== Proteome of human MV4-11 acute myeloid leukemia cells (trypsin digest) (1 to 271 of 3804) ==

MV4-11 is a human acute myeloid leukemia cell line with monocytic features. Whole cells from steady-state culture were lysed and digested with LysC and trypsin. The work integrates DNA and RNA sequencing with proteomics to detect variant and non-canonical protein sequences.

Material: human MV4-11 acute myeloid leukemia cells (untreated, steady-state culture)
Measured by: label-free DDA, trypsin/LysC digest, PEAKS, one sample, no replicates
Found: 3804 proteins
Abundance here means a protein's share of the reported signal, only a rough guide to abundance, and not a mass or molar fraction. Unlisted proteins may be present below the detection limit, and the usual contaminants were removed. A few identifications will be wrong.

H4C1 | 4.4%
EEF2 | 1.7%
ITGB2 | 1.3%
P4HB | 1.2%
HSPD1 | 1.1%
HNRNPA2B1 | 1.1%
ITGAL | 1.1%
NCL | 1%
ATP5F1B | 0.9%
MSN | 0.83%
HSPA5 | 0.83%
MYH9 | 0.82%
HSPA8 | 0.81%
EEF1A1 | 0.77%
FLNA | 0.74%
HNRNPA1 | 0.73%
PFN1 | 0.72%
H1-5 | 0.68%
YBX1 | 0.67%
PGK1 | 0.66%
CORO1A | 0.65%
ENO1 | 0.57%
CFL1 | 0.56%
HSP90AA1 | 0.54%
MDH2 | 0.52%
FASN | 0.52%
HSP90B1 | 0.51%
HSP90AB1 | 0.51%
CALR | 0.5%
LDHB | 0.49%
PRKDC | 0.46%
HSPA9 | 0.45%
RPL7 | 0.44%
HSPE1 | 0.44%
PDIA3 | 0.43%
YWHAB | 0.43%
ARHGDIB | 0.43%
CCT8 | 0.42%
LMNB1 | 0.39%
RPLP2 | 0.37%
VIM | 0.37%
LGALS1 | 0.37%
RPS3 | 0.37%
TLN1 | 0.37%
LDHA | 0.35%
CANX | 0.35%
CD44 | 0.35%
RPS18 | 0.35%
RPS3A | 0.34%
HNRNPM | 0.34%
CAT | 0.34%
SPN | 0.33%
RPL6 | 0.33%
PTPRC | 0.32%
CLIC1 | 0.32%
CLTC | 0.32%
PPIB | 0.32%
XRCC6 | 0.32%
YWHAE | 0.32%
VCP | 0.32%
HNRNPL | 0.31%
TUBB | 0.31%
RPL4 | 0.31%
RPSA | 0.31%
PRDX1 | 0.31%
IMPDH2 | 0.3%
XRCC5 | 0.3%
RPS2 | 0.29%
CCT2 | 0.29%
HNRNPA3 | 0.28%
LMNA | 0.28%
TALDO1 | 0.28%
RPS8 | 0.28%
RPL29 | 0.27%
RPL7A | 0.27%
EEF1G | 0.26%
TCP1 | 0.26%
LCP1 | 0.26%
ERP29 | 0.25%
RNH1 | 0.25%
TPI1 | 0.25%
RPL3 | 0.25%
EPRS1 | 0.25%
APEX1 | 0.24%
TAGLN2 | 0.24%
RPS11 | 0.24%
RACK1 | 0.24%
RPL13 | 0.24%
TKT | 0.24%
MTHFD1 | 0.24%
EIF3A | 0.24%
GSTP1 | 0.24%
RPL8 | 0.23%
LYZ | 0.23%
DHX9 | 0.22%
IDH2 | 0.22%
RPS14 | 0.2%
AHNAK | 0.2%
CCT4 | 0.2%
RPL23 | 0.2%
RPS7 | 0.2%
PTGES3 | 0.2%
ACLY | 0.19%
RAN | 0.19%
RPS5 | 0.19%
RPL5 | 0.19%
TUFM | 0.19%
CCT7 | 0.19%
PRDX3 | 0.19%
PHB2 | 0.18%
BLTP3A | 0.18%
RPN1 | 0.18%
RPL30 | 0.18%
RPS16 | 0.18%
RPL31 | 0.18%
KPNB1 | 0.18%
RPS20 | 0.18%
RPL12 | 0.17%
RPS13 | 0.17%
WARS1 | 0.17%
SH3BGRL3 | 0.17%
S100A11 | 0.17%
RPL21 | 0.17%
RPL18 | 0.17%
SND1 | 0.17%
RPL23A | 0.17%
VASP | 0.16%
PEBP1 | 0.16%
RPS19 | 0.16%
TFRC | 0.16%
RPL10A | 0.16%
CALM2 | 0.16%
DDX5 | 0.16%
PDIA4 | 0.16%
LRPPRC | 0.15%
AARS1 | 0.15%
UBA1 | 0.15%
RPL27A | 0.15%
TRA2B | 0.15%
PDIA6 | 0.15%
RAC2 | 0.15%
PARK7 | 0.15%
RPL15 | 0.15%
PSMA1 | 0.15%
S100A9 | 0.15%
HLA-DRA | 0.15%
PTBP1 | 0.15%
RPS9 | 0.15%
RPLP0 | 0.15%
RPS12 | 0.15%
PPP2R1A | 0.15%
RPS25 | 0.15%
FKBP4 | 0.14%
RPL14 | 0.14%
ATP5PO | 0.14%
RPL10 | 0.14%
GDI2 | 0.14%
HSPA4 | 0.14%
KHSRP | 0.14%
HNRNPF | 0.13%
ACAT1 | 0.13%
UQCRC2 | 0.13%
PPIA | 0.13%
SOD1 | 0.13%
CAPG | 0.13%
TRIM28 | 0.13%
ERP44 | 0.13%
RPLP1 | 0.13%
SRSF3 | 0.13%
PRDX2 | 0.13%
MIF | 0.13%
PCNA | 0.13%
LMNB2 | 0.13%
C1QBP | 0.13%
CCT6A | 0.12%
ATP5PB | 0.12%
ECH1 | 0.12%
PRKCSH | 0.12%
HNRNPUL2 | 0.12%
PCBP1 | 0.12%
STMN1 | 0.12%
MCM4 | 0.12%
RPL22 | 0.12%
CAD | 0.12%
RPS6 | 0.12%
RPL27 | 0.12%
HMGN1 | 0.12%
IQGAP1 | 0.11%
EIF4A1 | 0.11%
PGD | 0.11%
HADHA | 0.11%
HNRNPH1 | 0.11%
SLC25A3 | 0.11%
CS | 0.11%
HNRNPAB | 0.11%
HYOU1 | 0.11%
SLC1A5 | 0.11%
MATR3 | 0.11%
MCM6 | 0.11%
HSPA1A | 0.11%
PGAM1 | 0.11%
FABP5 | 0.11%
CCAR2 | 0.11%
AHCY | 0.11%
ACTR3 | 0.1%
YWHAZ | 0.1%
ATIC | 0.1%
RPS15A | 0.1%
RCC2 | 0.1%
EIF3G | 0.1%
ACO2 | 0.1%
RPL35 | 0.1%
TOP1 | 0.1%
NUDC | 0.099%
LARS1 | 0.099%
ARHGDIA | 0.099%
TXN | 0.098%
SF3A1 | 0.098%
DECR1 | 0.098%
PHGDH | 0.098%
RPS26 | 0.097%
YWHAG | 0.097%
COLGALT1 | 0.097%
GART | 0.096%
DPYSL2 | 0.095%
RUVBL2 | 0.095%
LRRC59 | 0.095%
DYNC1H1 | 0.094%
ITGA5 | 0.094%
IARS1 | 0.093%
DARS1 | 0.093%
PECAM1 | 0.093%
PSME1 | 0.093%
COPA | 0.093%
HSPB1 | 0.093%
SRSF7 | 0.093%
S100A8 | 0.092%
RPL34 | 0.092%
PPM1G | 0.092%
ARPC3 | 0.092%
SF3B1 | 0.091%
G3BP1 | 0.09%
SET | 0.09%
PARP1 | 0.09%
RSL1D1 | 0.089%
MDH1 | 0.088%
CDC37 | 0.088%
ANXA2 | 0.088%
RPL9 | 0.088%
S100A4 | 0.087%
DDX21 | 0.087%
EIF3C | 0.087%
HMGB1 | 0.087%
EIF2S2 | 0.087%
EIF3L | 0.087%
PRPF8 | 0.086%
SNRPD2 | 0.086%
GARS1 | 0.085%
ITGA4 | 0.085%
SSB | 0.085%
PRDX6 | 0.085%
COTL1 | 0.085%
MT1F | 0.084%
FUS | 0.083%
HADHB | 0.083%
RPL13A | 0.083%
UPF1 | 0.082%
ANP32A | 0.082%
CAPZB | 0.082%
SLC7A5 | 0.082%
RAB7A | 0.081%

The two chains of the leukocyte integrin LFA-1, ITGB2 and ITGAL, rank near the top alongside histone H4 and elongation factor 2. Other hematopoietic proteins such as coronin-1A (CORO1A) and Rho GDP-dissociation inhibitor 2 (ARHGDIB) are also prominent.